**PPDK Pyruvate, phosphate dikinase 1, chloroplastic, Arabidopsis thaliana**

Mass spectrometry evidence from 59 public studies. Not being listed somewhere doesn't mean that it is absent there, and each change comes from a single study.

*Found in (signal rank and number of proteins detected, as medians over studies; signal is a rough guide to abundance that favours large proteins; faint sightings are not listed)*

phyllosphere (Methylobacterium extorquens with Arabidopsis thaliana); rank 160 of 2200 (1 study)
leaf epidermis (Arabidopsis thaliana with Fusarium graminearum); rank 300 of 3600 (1 study)
leaf epidermis; rank 370 of 3700 (1 study)
dry seed; rank 480 of 2800 (1 study)
seed; rank 400 of 1400 (3 studies, 260 to 760)
whole plant; rank 870 of 4600 (5 studies, 600 to 4100)
seedling; rank 880 of 4000 (19 studies, middle half 510 to 1200)
seedling (Arabidopsis thaliana with Actinacidiphila cocklensis); rank 740 of 2400 (1 study)
seedling (Arabidopsis thaliana with Actinacidiphila bryophytorum); rank 790 of 2400 (1 study)
leaf; rank 860 of 2600 (13 studies, middle half 560 to 950)
rosette; rank 1200 of 4000 (2 studies, 1100 to 1300)
shoot; rank 1300 of 4400 (5 studies, 470 to 2600)
root; rank 2000 of 5500 (4 studies, 1800 to 3700)

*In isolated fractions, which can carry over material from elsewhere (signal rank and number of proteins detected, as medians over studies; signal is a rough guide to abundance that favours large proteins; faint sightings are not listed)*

hypocotyl, cytosol; rank 230 of 2900 (1 study)
leaf, chloroplasts; rank 160 of 1400 (1 study)
cotyledon, soluble fraction; rank 250 of 1800 (1 study)
leaf, ammonium sulfate fraction; rank 250 of 1300 (1 study)
leaf apoplast, apoplastic fluid (Arabidopsis thaliana with Albugo candida); rank 430 of 2000 (1 study)
leaf apoplast, apoplastic fluid (Arabidopsis thaliana with Albugo laibachii); rank 480 of 2000 (1 study)
seed, monosomes; rank 930 of 6300 (1 study)
leaf apoplast, apoplastic fluid; rank 540 of 1800 (1 study)
seed, polysomes; rank 960 of 5300 (1 study)

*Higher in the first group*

combined high light and chilling stress (72 h) vs control conditions, in Col-0 — rosette leaves of Arabidopsis thaliana Col-0 plants — 2x (n=3)
ciaf1-1 mutant vs wild type Col-0 — leaves of mature rosette of Arabidopsis thaliana — 1.3x (n=2)
iron deficiency vs control — rosette leaves of hydroponically grown Arabidopsis thaliana Col-0 plants — 1.7x (n=4)
simultaneous copper and iron deficiency vs control — rosette leaves of hydroponically grown Arabidopsis thaliana Col-0 plants — 1.8x (n=4)
pNHP1 line vs wild type — leaves of 28-day-old Arabidopsis thaliana plants — 1.8x (n=3)
pNHP2 line vs wild type — leaves of 28-day-old Arabidopsis thaliana plants — 1.9x (n=3)
300 mM mannitol vs control, 24 h — roots of Arabidopsis thaliana Col-0 seedlings — 2x (n=4)
26 h vs 6 h after imbibition — seeds of Arabidopsis thaliana Col-0 — 1.6x (n=3)
gun1-101 clpc1 double mutant (20 days) vs wild type (11 days) — seedlings of Arabidopsis thaliana Col-0 — 1.7x (n=3)
150 mM NaCl for 2 days vs untreated, in Col-0 — seedlings of Arabidopsis thaliana Col-0 — 1.6x (n=3)
snap33-1 mutant vs wild type — 12-day-old Arabidopsis thaliana seedlings — 2.3x (n=3)
var1-1 mutant vs wild type, under cold stress at 12 °C — whole Arabidopsis thaliana plants — 5.8x (n=3)
proUBQ10::sfGFP-MfnG (OMY-producing) vs wild type — shoots of 14-day-old Arabidopsis thaliana seedlings grown on MS Gelzan plates — 1.5x (n=3)
carbon starvation vs control with carbon — Arabidopsis thaliana Col-0 plants — 4.7x (n=4)
nitrogen starvation vs control with nitrogen — Arabidopsis thaliana Col-0 plants — 1.6x (n=4)
carbon starvation vs control with carbon, in atg5 knockout — Arabidopsis thaliana plants — 6.9x (n=4)
nitrogen starvation vs control with nitrogen, in atg5 knockout — Arabidopsis thaliana plants — 1.5x (n=4); this study has 4 more such comparisons

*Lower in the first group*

72 h vs 48 h after imbibition — seeds of Arabidopsis thaliana Col-0 — 2.4x (n=3)
96 h white light vs 0 h (etiolated) — whole seedlings of Arabidopsis thaliana Col-0 grown 3 days in the dark — 1.6x (n=3)

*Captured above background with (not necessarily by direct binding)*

FLAG-tagged wild-type HSP70-1 pull-down vs untagged control — anti-FLAG pull-downs from roots of Arabidopsis thaliana fei1fei2 seedlings — 2x (n=6)
AHA-labelled click enrichment vs no-AHA control — click-enriched newly synthesized proteins from Arabidopsis thaliana seedlings — 2.5x (n=4)